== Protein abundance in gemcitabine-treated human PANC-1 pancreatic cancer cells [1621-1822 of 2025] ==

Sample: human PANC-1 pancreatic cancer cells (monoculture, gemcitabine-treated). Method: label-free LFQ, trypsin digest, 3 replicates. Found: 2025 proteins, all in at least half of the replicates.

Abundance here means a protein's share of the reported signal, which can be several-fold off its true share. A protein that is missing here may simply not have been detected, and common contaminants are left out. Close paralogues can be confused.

{"Gene": "P3H1", "Protein": "Prolyl 3-hydroxylase 1", "Share (ppm)": 84, "Detected in": "3/3"}
{"Gene": "MRPL19", "Protein": "Large ribosomal subunit protein bL19m", "Share (ppm)": 84, "Detected in": "3/3"}
{"Gene": "SCPEP1", "Protein": "Retinoid-inducible serine carboxypeptidase", "Share (ppm)": 84, "Detected in": "3/3"}
{"Gene": "RPN1", "Protein": "Dolichyl-diphosphooligosaccharide--protein glycosyltransferase subunit 1", "Share (ppm)": 84, "Detected in": "3/3"}
{"Gene": "PARN", "Protein": "Poly(A)-specific ribonuclease PARN", "Share (ppm)": 84, "Detected in": "3/3"}
{"Gene": "FKBP5", "Protein": "Peptidyl-prolyl cis-trans isomerase FKBP5", "Share (ppm)": 84, "Detected in": "3/3"}
{"Gene": "HNRNPUL2", "Protein": "Heterogeneous nuclear ribonucleoprotein U-like protein 2", "Share (ppm)": 84, "Detected in": "3/3"}
{"Gene": "CDC26", "Protein": "Anaphase-promoting complex subunit CDC26", "Share (ppm)": 83, "Detected in": "3/3"}
{"Gene": "EPS15L1", "Protein": "Epidermal growth factor receptor substrate 15-like 1", "Share (ppm)": 83, "Detected in": "3/3"}
{"Gene": "CELF1", "Protein": "CUGBP Elav-like family member 1", "Share (ppm)": 83, "Detected in": "3/3"}
{"Gene": "WWTR1", "Protein": "WW domain-containing transcription regulator protein 1", "Share (ppm)": 83, "Detected in": "3/3"}
{"Gene": "FDXR", "Protein": "NADPH:adrenodoxin oxidoreductase, mitochondrial", "Share (ppm)": 83, "Detected in": "3/3"}
{"Gene": "CEP43", "Protein": "Centrosomal protein 43", "Share (ppm)": 83, "Detected in": "3/3"}
{"Gene": "EIF2B4", "Protein": "Translation initiation factor eIF2B subunit delta", "Share (ppm)": 83, "Detected in": "3/3"}
{"Gene": "RFC3", "Protein": "Replication factor C subunit 3", "Share (ppm)": 83, "Detected in": "3/3"}
{"Gene": "SIN3A", "Protein": "Paired amphipathic helix protein Sin3a", "Share (ppm)": 83, "Detected in": "3/3"}
{"Gene": "PIP4K2A", "Protein": "Phosphatidylinositol 5-phosphate 4-kinase type-2 alpha", "Share (ppm)": 82, "Detected in": "3/3"}
{"Gene": "ATG7", "Protein": "Ubiquitin-like modifier-activating enzyme ATG7", "Share (ppm)": 82, "Detected in": "3/3"}
{"Gene": "ARHGAP29", "Protein": "Rho GTPase-activating protein 29", "Share (ppm)": 82, "Detected in": "3/3"}
{"Gene": "ABI2", "Protein": "Abl interactor 2", "Share (ppm)": 82, "Detected in": "3/3"}
{"Gene": "YTHDF3/YTHDF1", "Protein": "YTH domain-containing family protein 3", "Share (ppm)": 82, "Detected in": "3/3"}
{"Gene": "MICAL1", "Protein": "[F-actin]-monooxygenase MICAL1", "Share (ppm)": 82, "Detected in": "3/3"}
{"Gene": "ENY2", "Protein": "Transcription and mRNA export factor ENY2", "Share (ppm)": 82, "Detected in": "3/3"}
{"Gene": "MYO1B", "Protein": "Unconventional myosin-Ib", "Share (ppm)": 82, "Detected in": "3/3"}
{"Gene": "ESYT1", "Protein": "Extended synaptotagmin-1", "Share (ppm)": 81, "Detected in": "3/3"}
{"Gene": "SKIC2", "Protein": "Superkiller complex protein 2", "Share (ppm)": 81, "Detected in": "3/3"}
{"Gene": "TIMM8B", "Protein": "Mitochondrial import inner membrane translocase subunit Tim8 B", "Share (ppm)": 81, "Detected in": "3/3"}
{"Gene": "GOLGA3", "Protein": "Golgin subfamily A member 3", "Share (ppm)": 81, "Detected in": "3/3"}
{"Gene": "PSMG4", "Protein": "Proteasome assembly chaperone 4", "Share (ppm)": 81, "Detected in": "3/3"}
{"Gene": "BUD31", "Protein": "Protein BUD31 homolog", "Share (ppm)": 81, "Detected in": "3/3"}
{"Gene": "AGFG1", "Protein": "Arf-GAP domain and FG repeat-containing protein 1", "Share (ppm)": 81, "Detected in": "3/3"}
{"Gene": "CRLF3", "Protein": "Cytokine receptor-like factor 3", "Share (ppm)": 81, "Detected in": "3/3"}
{"Gene": "LYPLAL1", "Protein": "Lysophospholipase-like protein 1", "Share (ppm)": 80, "Detected in": "3/3"}
{"Gene": "AP1M1", "Protein": "AP-1 complex subunit mu-1", "Share (ppm)": 80, "Detected in": "3/3"}
{"Gene": "CTDP1", "Protein": "RNA polymerase II subunit A C-terminal domain phosphatase", "Share (ppm)": 80, "Detected in": "3/3"}
{"Gene": "CDK6", "Protein": "Cyclin-dependent kinase 6", "Share (ppm)": 80, "Detected in": "3/3"}
{"Gene": "LANCL1", "Protein": "Glutathione S-transferase LANCL1", "Share (ppm)": 80, "Detected in": "3/3"}
{"Gene": "AP1G1", "Protein": "AP-1 complex subunit gamma-1", "Share (ppm)": 80, "Detected in": "3/3"}
{"Gene": "RNMT", "Protein": "mRNA cap guanine-N(7) methyltransferase", "Share (ppm)": 80, "Detected in": "3/3"}
{"Gene": "MRPS34", "Protein": "Small ribosomal subunit protein mS34", "Share (ppm)": 80, "Detected in": "3/3"}
{"Gene": "OXCT1", "Protein": "Succinyl-CoA:3-ketoacid coenzyme A transferase 1, mitochondrial", "Share (ppm)": 80, "Detected in": "3/3"}
{"Gene": "IGF2BP1", "Protein": "Insulin-like growth factor 2 mRNA-binding protein 1", "Share (ppm)": 80, "Detected in": "3/3"}
{"Gene": "VAMP8", "Protein": "Vesicle-associated membrane protein 8", "Share (ppm)": 80, "Detected in": "3/3"}
{"Gene": "BSG", "Protein": "Basigin", "Share (ppm)": 80, "Detected in": "3/3"}
{"Gene": "PDS5A", "Protein": "Sister chromatid cohesion protein PDS5 homolog A", "Share (ppm)": 80, "Detected in": "3/3"}
{"Gene": "TIMM10", "Protein": "Mitochondrial import inner membrane translocase subunit Tim10", "Share (ppm)": 80, "Detected in": "3/3"}
{"Gene": "HERC4", "Protein": "Probable E3 ubiquitin-protein ligase HERC4", "Share (ppm)": 80, "Detected in": "3/3"}
{"Gene": "RAB2A", "Protein": "Ras-related protein Rab-2A", "Share (ppm)": 80, "Detected in": "3/3"}
{"Gene": "SKIC3", "Protein": "Superkiller complex protein 3", "Share (ppm)": 79, "Detected in": "3/3"}
{"Gene": "MYO18A", "Protein": "Unconventional myosin-XVIIIa", "Share (ppm)": 79, "Detected in": "3/3"}
{"Gene": "PITHD1", "Protein": "PITH domain-containing protein 1", "Share (ppm)": 79, "Detected in": "2/3"}
{"Gene": "SEPTIN6", "Protein": "Septin-6", "Share (ppm)": 79, "Detected in": "2/3"}
{"Gene": "GIGYF2", "Protein": "GRB10-interacting GYF protein 2", "Share (ppm)": 79, "Detected in": "3/3"}
{"Gene": "GOPC", "Protein": "Golgi-associated PDZ and coiled-coil motif-containing protein", "Share (ppm)": 79, "Detected in": "3/3"}
{"Gene": "NUBP1", "Protein": "Cytosolic Fe-S cluster assembly factor NUBP1", "Share (ppm)": 79, "Detected in": "3/3"}
{"Gene": "PAIP2", "Protein": "Polyadenylate-binding protein-interacting protein 2", "Share (ppm)": 78, "Detected in": "3/3"}
{"Gene": "MRPL45", "Protein": "Large ribosomal subunit protein mL45", "Share (ppm)": 78, "Detected in": "3/3"}
{"Gene": "VRK1", "Protein": "Serine/threonine-protein kinase VRK1", "Share (ppm)": 78, "Detected in": "3/3"}
{"Gene": "VPS4A", "Protein": "Vacuolar protein sorting-associated protein 4A", "Share (ppm)": 78, "Detected in": "3/3"}
{"Gene": "RPS6KA3", "Protein": "Ribosomal protein S6 kinase alpha-3", "Share (ppm)": 77, "Detected in": "3/3"}
{"Gene": "EIF4G3", "Protein": "Eukaryotic translation initiation factor 4 gamma 3", "Share (ppm)": 77, "Detected in": "3/3"}
{"Gene": "GNAI2/GNAI1/GNAI3", "Protein": "Guanine nucleotide-binding protein G(i) subunit alpha-2", "Share (ppm)": 77, "Detected in": "2/3"}
{"Gene": "POLR2B", "Protein": "DNA-directed RNA polymerase II subunit RPB2", "Share (ppm)": 77, "Detected in": "3/3"}
{"Gene": "NOP58", "Protein": "Nucleolar protein 58", "Share (ppm)": 77, "Detected in": "3/3"}
{"Gene": "RNF126", "Protein": "E3 ubiquitin-protein ligase RNF126", "Share (ppm)": 77, "Detected in": "2/3"}
{"Gene": "UBE2T", "Protein": "Ubiquitin-conjugating enzyme E2 T", "Share (ppm)": 77, "Detected in": "3/3"}
{"Gene": "NFKBIB", "Protein": "NF-kappa-B inhibitor beta", "Share (ppm)": 77, "Detected in": "3/3"}
{"Gene": "ECI2", "Protein": "Enoyl-CoA delta isomerase 2", "Share (ppm)": 77, "Detected in": "3/3"}
{"Gene": "CTBP2", "Protein": "C-terminal-binding protein 2", "Share (ppm)": 77, "Detected in": "3/3"}
{"Gene": "PDRG1", "Protein": "p53 and DNA damage-regulated protein 1", "Share (ppm)": 77, "Detected in": "3/3"}
{"Gene": "ZC3HAV1", "Protein": "Zinc finger CCCH-type antiviral protein 1", "Share (ppm)": 76, "Detected in": "3/3"}
{"Gene": "CNOT3", "Protein": "CCR4-NOT transcription complex subunit 3", "Share (ppm)": 76, "Detected in": "3/3"}
{"Gene": "ELAC2", "Protein": "Zinc phosphodiesterase ELAC protein 2", "Share (ppm)": 76, "Detected in": "3/3"}
{"Gene": "FAM114A1", "Protein": "Protein NOXP20", "Share (ppm)": 76, "Detected in": "3/3"}
{"Gene": "MPP1", "Protein": "55 kDa erythrocyte membrane protein", "Share (ppm)": 76, "Detected in": "3/3"}
{"Gene": "ARHGEF1", "Protein": "Rho guanine nucleotide exchange factor 1", "Share (ppm)": 76, "Detected in": "3/3"}
{"Gene": "OSBP", "Protein": "Oxysterol-binding protein 1", "Share (ppm)": 76, "Detected in": "3/3"}
{"Gene": "RTF1", "Protein": "RNA polymerase-associated protein RTF1 homolog", "Share (ppm)": 76, "Detected in": "3/3"}
{"Gene": "POLDIP2", "Protein": "Polymerase delta-interacting protein 2", "Share (ppm)": 76, "Detected in": "3/3"}
{"Gene": "MPST", "Protein": "3-mercaptopyruvate sulfurtransferase", "Share (ppm)": 76, "Detected in": "3/3"}
{"Gene": "CDC5L", "Protein": "Cell division cycle 5-like protein", "Share (ppm)": 76, "Detected in": "3/3"}
{"Gene": "COL18A1", "Protein": "Collagen alpha-1(XVIII) chain", "Share (ppm)": 76, "Detected in": "3/3"}
{"Gene": "RNF214", "Protein": "RING finger protein 214", "Share (ppm)": 76, "Detected in": "3/3"}
{"Gene": "IAH1", "Protein": "Isoamyl acetate-hydrolyzing esterase 1 homolog", "Share (ppm)": 76, "Detected in": "3/3"}
{"Gene": "SNUPN", "Protein": "Snurportin-1", "Share (ppm)": 76, "Detected in": "3/3"}
{"Gene": "FECH", "Protein": "Ferrochelatase, mitochondrial", "Share (ppm)": 76, "Detected in": "3/3"}
{"Gene": "MRPS18B", "Protein": "Small ribosomal subunit protein mS40", "Share (ppm)": 76, "Detected in": "3/3"}
{"Gene": "ADD1", "Protein": "Alpha-adducin", "Share (ppm)": 76, "Detected in": "3/3"}
{"Gene": "CETN2", "Protein": "Centrin-2", "Share (ppm)": 75, "Detected in": "3/3"}
{"Gene": "AP3S1", "Protein": "AP-3 complex subunit sigma-1", "Share (ppm)": 75, "Detected in": "3/3"}
{"Gene": "NIPSNAP3A", "Protein": "Protein NipSnap homolog 3A", "Share (ppm)": 75, "Detected in": "3/3"}
{"Gene": "TCEAL1", "Protein": "Transcription elongation factor A protein-like 1", "Share (ppm)": 75, "Detected in": "3/3"}
{"Gene": "MRPS31", "Protein": "Small ribosomal subunit protein mS31", "Share (ppm)": 75, "Detected in": "3/3"}
{"Gene": "UROD", "Protein": "Uroporphyrinogen decarboxylase", "Share (ppm)": 75, "Detected in": "3/3"}
{"Gene": "PRKAA1", "Protein": "5'-AMP-activated protein kinase catalytic subunit alpha-1", "Share (ppm)": 75, "Detected in": "3/3"}
{"Gene": "CIP2A", "Protein": "Protein CIP2A", "Share (ppm)": 75, "Detected in": "3/3"}
{"Gene": "SMNDC1", "Protein": "Survival of motor neuron-related-splicing factor 30", "Share (ppm)": 75, "Detected in": "3/3"}
{"Gene": "PARP4", "Protein": "Protein mono-ADP-ribosyltransferase PARP4", "Share (ppm)": 75, "Detected in": "3/3"}
{"Gene": "ADD3", "Protein": "Gamma-adducin", "Share (ppm)": 75, "Detected in": "3/3"}
{"Gene": "STK10", "Protein": "Serine/threonine-protein kinase 10", "Share (ppm)": 75, "Detected in": "3/3"}
{"Gene": "HEBP1", "Protein": "Heme-binding protein 1", "Share (ppm)": 75, "Detected in": "3/3"}
{"Gene": "CBL", "Protein": "E3 ubiquitin-protein ligase CBL", "Share (ppm)": 75, "Detected in": "3/3"}
{"Gene": "GNPNAT1", "Protein": "Glucosamine 6-phosphate N-acetyltransferase", "Share (ppm)": 75, "Detected in": "3/3"}
{"Gene": "THYN1", "Protein": "Thymocyte nuclear protein 1", "Share (ppm)": 74, "Detected in": "3/3"}
{"Gene": "WASHC3", "Protein": "WASH complex subunit 3", "Share (ppm)": 74, "Detected in": "3/3"}
{"Gene": "ISCU", "Protein": "Iron-sulfur cluster assembly enzyme ISCU", "Share (ppm)": 74, "Detected in": "2/3"}
{"Gene": "COA6", "Protein": "Cytochrome c oxidase assembly factor 6 homolog", "Share (ppm)": 74, "Detected in": "3/3"}
{"Gene": "NUP58", "Protein": "Nucleoporin p58/p45", "Share (ppm)": 74, "Detected in": "3/3"}
{"Gene": "POLR1C", "Protein": "DNA-directed RNA polymerases I and III subunit RPAC1", "Share (ppm)": 74, "Detected in": "3/3"}
{"Gene": "SEC14L2", "Protein": "SEC14-like protein 2", "Share (ppm)": 74, "Detected in": "3/3"}
{"Gene": "NXN", "Protein": "Nucleoredoxin", "Share (ppm)": 74, "Detected in": "3/3"}
{"Gene": "USP9X/USP9Y", "Protein": "Ubiquitin carboxyl-terminal hydrolase 9X", "Share (ppm)": 74, "Detected in": "3/3"}
{"Gene": "HSPBP1", "Protein": "Hsp70-binding protein 1", "Share (ppm)": 74, "Detected in": "3/3"}
{"Gene": "MRPL41", "Protein": "Large ribosomal subunit protein mL41", "Share (ppm)": 74, "Detected in": "3/3"}
{"Gene": "WASF2", "Protein": "Actin-binding protein WASF2", "Share (ppm)": 74, "Detected in": "3/3"}
{"Gene": "RFC4", "Protein": "Replication factor C subunit 4", "Share (ppm)": 73, "Detected in": "3/3"}
{"Gene": "MCRIP1", "Protein": "Mapk-regulated corepressor-interacting protein 1", "Share (ppm)": 73, "Detected in": "3/3"}
{"Gene": "TGOLN2", "Protein": "Trans-Golgi network integral membrane protein 2", "Share (ppm)": 73, "Detected in": "3/3"}
{"Gene": "MAPK3", "Protein": "Mitogen-activated protein kinase 3", "Share (ppm)": 73, "Detected in": "3/3"}
{"Gene": "MPRIP", "Protein": "Myosin phosphatase Rho-interacting protein", "Share (ppm)": 73, "Detected in": "3/3"}
{"Gene": "NIT1", "Protein": "Deaminated glutathione amidase", "Share (ppm)": 73, "Detected in": "3/3"}
{"Gene": "IPO4", "Protein": "Importin-4", "Share (ppm)": 73, "Detected in": "3/3"}
{"Gene": "FAHD2A/FAHD2B", "Protein": "Oxaloacetate tautomerase FAHD2A, mitochondrial", "Share (ppm)": 73, "Detected in": "3/3"}
{"Gene": "SNW1", "Protein": "SNW domain-containing protein 1", "Share (ppm)": 73, "Detected in": "3/3"}
{"Gene": "PPIE", "Protein": "Peptidyl-prolyl cis-trans isomerase E", "Share (ppm)": 73, "Detected in": "3/3"}
{"Gene": "IFT27", "Protein": "Intraflagellar transport protein 27 homolog", "Share (ppm)": 73, "Detected in": "3/3"}
{"Gene": "PRPF31", "Protein": "U4/U6 small nuclear ribonucleoprotein Prp31", "Share (ppm)": 73, "Detected in": "3/3"}
{"Gene": "RHOG", "Protein": "Rho-related GTP-binding protein RhoG", "Share (ppm)": 72, "Detected in": "3/3"}
{"Gene": "NUFIP2", "Protein": "FMR1-interacting protein NUFIP2", "Share (ppm)": 72, "Detected in": "3/3"}
{"Gene": "PKN2", "Protein": "Serine/threonine-protein kinase N2", "Share (ppm)": 72, "Detected in": "3/3"}
{"Gene": "DCTN6", "Protein": "Dynactin subunit 6", "Share (ppm)": 72, "Detected in": "3/3"}
{"Gene": "CUL4A", "Protein": "Cullin-4A", "Share (ppm)": 72, "Detected in": "3/3"}
{"Gene": "NOSIP", "Protein": "Nitric oxide synthase-interacting protein", "Share (ppm)": 72, "Detected in": "3/3"}
{"Gene": "LIG1", "Protein": "DNA ligase 1", "Share (ppm)": 72, "Detected in": "3/3"}
{"Gene": "LIG3", "Protein": "DNA ligase 3", "Share (ppm)": 71, "Detected in": "3/3"}
{"Gene": "GATD1", "Protein": "Glutamine amidotransferase-like class 1 domain-containing protein 1", "Share (ppm)": 71, "Detected in": "3/3"}
{"Gene": "TACC3", "Protein": "Transforming acidic coiled-coil-containing protein 3", "Share (ppm)": 71, "Detected in": "3/3"}
{"Gene": "PPIL4", "Protein": "Peptidyl-prolyl cis-trans isomerase-like 4", "Share (ppm)": 71, "Detected in": "3/3"}
{"Gene": "USP39", "Protein": "Ubiquitin carboxyl-terminal hydrolase 39", "Share (ppm)": 71, "Detected in": "3/3"}
{"Gene": "FNBP1", "Protein": "Formin-binding protein 1", "Share (ppm)": 71, "Detected in": "3/3"}
{"Gene": "RNF20", "Protein": "E3 ubiquitin-protein ligase BRE1A", "Share (ppm)": 71, "Detected in": "3/3"}
{"Gene": "TBC1D15", "Protein": "TBC1 domain family member 15", "Share (ppm)": 71, "Detected in": "3/3"}
{"Gene": "MRPL28", "Protein": "Large ribosomal subunit protein bL28m", "Share (ppm)": 70, "Detected in": "3/3"}
{"Gene": "PMPCB", "Protein": "Mitochondrial-processing peptidase subunit beta", "Share (ppm)": 70, "Detected in": "3/3"}
{"Gene": "NUP93", "Protein": "Nuclear pore complex protein Nup93", "Share (ppm)": 70, "Detected in": "3/3"}
{"Gene": "PTPN12", "Protein": "Tyrosine-protein phosphatase non-receptor type 12", "Share (ppm)": 70, "Detected in": "3/3"}
{"Gene": "WDHD1", "Protein": "WD repeat and HMG-box DNA-binding protein 1", "Share (ppm)": 70, "Detected in": "3/3"}
{"Gene": "THOC2", "Protein": "THO complex subunit 2", "Share (ppm)": 70, "Detected in": "3/3"}
{"Gene": "ASAP2/ASAP1", "Protein": "Arf-GAP with SH3 domain, ANK repeat and PH domain-containing protein 2", "Share (ppm)": 70, "Detected in": "3/3"}
{"Gene": "COPG2", "Protein": "Coatomer subunit gamma-2", "Share (ppm)": 70, "Detected in": "3/3"}
{"Gene": "PREPL", "Protein": "Prolyl endopeptidase-like", "Share (ppm)": 69, "Detected in": "3/3"}
{"Gene": "TKFC", "Protein": "Triokinase/FMN cyclase", "Share (ppm)": 69, "Detected in": "3/3"}
{"Gene": "NUDCD1", "Protein": "NudC domain-containing protein 1", "Share (ppm)": 69, "Detected in": "3/3"}
{"Gene": "MRPS14", "Protein": "Small ribosomal subunit protein uS14m", "Share (ppm)": 69, "Detected in": "3/3"}
{"Gene": "GPX4", "Protein": "Phospholipid hydroperoxide glutathione peroxidase GPX4", "Share (ppm)": 69, "Detected in": "2/3"}
{"Gene": "STAMBP", "Protein": "STAM-binding protein", "Share (ppm)": 69, "Detected in": "3/3"}
{"Gene": "ATP6V1H", "Protein": "V-type proton ATPase subunit H", "Share (ppm)": 68, "Detected in": "3/3"}
{"Gene": "WNK1", "Protein": "Serine/threonine-protein kinase WNK1", "Share (ppm)": 68, "Detected in": "3/3"}
{"Gene": "PRMT3", "Protein": "Protein arginine N-methyltransferase 3", "Share (ppm)": 68, "Detected in": "3/3"}
{"Gene": "SEPHS1", "Protein": "Selenide, water dikinase 1", "Share (ppm)": 68, "Detected in": "3/3"}
{"Gene": "RAB3GAP1", "Protein": "Rab3 GTPase-activating protein catalytic subunit", "Share (ppm)": 68, "Detected in": "3/3"}
{"Gene": "LRRC40", "Protein": "Leucine-rich repeat-containing protein 40", "Share (ppm)": 68, "Detected in": "3/3"}
{"Gene": "ILKAP", "Protein": "Integrin-linked kinase-associated serine/threonine phosphatase 2C", "Share (ppm)": 68, "Detected in": "3/3"}
{"Gene": "MRPS26", "Protein": "Small ribosomal subunit protein mS26", "Share (ppm)": 68, "Detected in": "3/3"}
{"Gene": "SDHAF2", "Protein": "Succinate dehydrogenase assembly factor 2, mitochondrial", "Share (ppm)": 68, "Detected in": "3/3"}
{"Gene": "C9orf78", "Protein": "Splicing factor C9orf78", "Share (ppm)": 68, "Detected in": "3/3"}
{"Gene": "EMD", "Protein": "Emerin", "Share (ppm)": 68, "Detected in": "3/3"}
{"Gene": "POGLUT3", "Protein": "Protein O-glucosyltransferase 3", "Share (ppm)": 67, "Detected in": "2/3"}
{"Gene": "ADPRS", "Protein": "ADP-ribosylhydrolase ARH3", "Share (ppm)": 67, "Detected in": "3/3"}
{"Gene": "UBE2D3/UBE2D2", "Protein": "Ubiquitin-conjugating enzyme E2 D3", "Share (ppm)": 67, "Detected in": "2/3"}
{"Gene": "ALDH4A1", "Protein": "Delta-1-pyrroline-5-carboxylate dehydrogenase, mitochondrial", "Share (ppm)": 67, "Detected in": "2/3"}
{"Gene": "GIPC1", "Protein": "PDZ domain-containing protein GIPC1", "Share (ppm)": 67, "Detected in": "2/3"}
{"Gene": "GPKOW", "Protein": "G-patch domain and KOW motifs-containing protein", "Share (ppm)": 67, "Detected in": "3/3"}
{"Gene": "MRPL17", "Protein": "Large ribosomal subunit protein bL17m", "Share (ppm)": 67, "Detected in": "3/3"}
{"Gene": "TACO1", "Protein": "Translational activator of cytochrome c oxidase 1", "Share (ppm)": 67, "Detected in": "2/3"}
{"Gene": "NTMT1", "Protein": "N-terminal Xaa-Pro-Lys N-methyltransferase 1", "Share (ppm)": 67, "Detected in": "3/3"}
{"Gene": "MPI", "Protein": "Mannose-6-phosphate isomerase", "Share (ppm)": 67, "Detected in": "3/3"}
{"Gene": "CDK11A/CDK11B", "Protein": "Cyclin-dependent kinase 11A", "Share (ppm)": 67, "Detected in": "3/3"}
{"Gene": "PDXDC1", "Protein": "Pyridoxal-dependent decarboxylase domain-containing protein 1", "Share (ppm)": 66, "Detected in": "3/3"}
{"Gene": "CDK5", "Protein": "Cyclin-dependent kinase 5", "Share (ppm)": 66, "Detected in": "3/3"}
{"Gene": "HTATIP2", "Protein": "Protein HTATIP2", "Share (ppm)": 66, "Detected in": "3/3"}
{"Gene": "NSRP1", "Protein": "Nuclear speckle splicing regulatory protein 1", "Share (ppm)": 66, "Detected in": "3/3"}
{"Gene": "MRPS22", "Protein": "Small ribosomal subunit protein mS22", "Share (ppm)": 66, "Detected in": "3/3"}
{"Gene": "MTA2", "Protein": "Metastasis-associated protein MTA2", "Share (ppm)": 66, "Detected in": "3/3"}
{"Gene": "TIGAR", "Protein": "Fructose-2,6-bisphosphatase TIGAR", "Share (ppm)": 66, "Detected in": "3/3"}
{"Gene": "ASL", "Protein": "Argininosuccinate lyase", "Share (ppm)": 65, "Detected in": "3/3"}
{"Gene": "RRP12", "Protein": "RRP12-like protein", "Share (ppm)": 65, "Detected in": "3/3"}
{"Gene": "TIMM9", "Protein": "Mitochondrial import inner membrane translocase subunit Tim9", "Share (ppm)": 65, "Detected in": "3/3"}
{"Gene": "HEXA", "Protein": "Beta-hexosaminidase subunit alpha", "Share (ppm)": 65, "Detected in": "3/3"}
{"Gene": "RUFY1", "Protein": "RUN and FYVE domain-containing protein 1", "Share (ppm)": 65, "Detected in": "3/3"}
{"Gene": "RBM27", "Protein": "RNA-binding protein 27", "Share (ppm)": 65, "Detected in": "3/3"}
{"Gene": "RAVER1", "Protein": "Ribonucleoprotein PTB-binding 1", "Share (ppm)": 65, "Detected in": "3/3"}
{"Gene": "PURA", "Protein": "Transcriptional activator protein Pur-alpha", "Share (ppm)": 65, "Detected in": "3/3"}
{"Gene": "NIF3L1", "Protein": "NIF3-like protein 1", "Share (ppm)": 65, "Detected in": "3/3"}
{"Gene": "RAB31/RAB22A", "Protein": "Ras-related protein Rab-31", "Share (ppm)": 65, "Detected in": "3/3"}
{"Gene": "WASHC4", "Protein": "WASH complex subunit 4", "Share (ppm)": 65, "Detected in": "3/3"}
{"Gene": "PRPSAP2", "Protein": "Phosphoribosyl pyrophosphate synthase-associated protein 2", "Share (ppm)": 64, "Detected in": "3/3"}
{"Gene": "GALK1", "Protein": "Galactokinase", "Share (ppm)": 64, "Detected in": "2/3"}
{"Gene": "SEC22B", "Protein": "Vesicle-trafficking protein SEC22b", "Share (ppm)": 64, "Detected in": "3/3"}
{"Gene": "NF2", "Protein": "Merlin", "Share (ppm)": 64, "Detected in": "3/3"}
{"Gene": "PMVK", "Protein": "Phosphomevalonate kinase", "Share (ppm)": 64, "Detected in": "3/3"}
{"Gene": "POLR2C", "Protein": "DNA-directed RNA polymerase II subunit RPB3", "Share (ppm)": 64, "Detected in": "3/3"}